## Vps4 – Vesicle-fusing ATPase in Drosophila melanogaster

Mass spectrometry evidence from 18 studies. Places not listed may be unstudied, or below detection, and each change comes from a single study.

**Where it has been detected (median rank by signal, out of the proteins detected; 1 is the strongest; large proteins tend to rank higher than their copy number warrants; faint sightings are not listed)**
S2R+ cells | rank 480 of 4200 (1 study)
embryo | rank 370 of 1600 (1 study)
prepupa | rank 1000 of 6900 (1 study)
testis | rank 1000 of 5700 (1 study)
larva | rank 960 of 5100 (2 studies, 780 to 1100)
head | rank 1000 of 5300 (3 studies, 930 to 1900)
male accessory gland | rank 840 of 1500 (1 study)
S2 cells | rank 850 of 1400 (1 study)
S2 cells (Drosophila melanogaster with Cricket paralysis virus) | rank 860 of 1400 (1 study)
female reproductive tract | rank 1000 of 1700 (1 study)
whole body | rank 1400 of 3100 (3 studies, 1300 to 1700)
flight muscle | rank 1300 of 2200 (1 study)
midgut | rank 1700 of 2400 (1 study)

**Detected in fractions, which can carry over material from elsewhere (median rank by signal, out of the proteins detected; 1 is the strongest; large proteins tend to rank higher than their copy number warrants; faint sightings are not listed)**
S2 cells, lipid droplets | rank 290 of 4100 (1 study)
L2-4 cells, final pellet | rank 360 of 3300 (1 study)
L2-4 cells, soluble nuclear extract | rank 510 of 3800 (1 study)
L2-4 cells, chromatin | rank 660 of 3400 (1 study)
Kc167 cells, nucleus | rank 970 of 3600 (1 study)
L2-4 cells, cytoplasm | rank 940 of 3300 (1 study)
L2-4 cells, membranes | rank 1000 of 3900 (1 study)

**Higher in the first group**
indirect flight muscles of adult Drosophila melanogaster; salm knockdown vs wild type: 2.1× (n=2)

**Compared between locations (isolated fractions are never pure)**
Drosophila melanogaster; jump muscle vs flight muscle: 1.5× higher (n=2)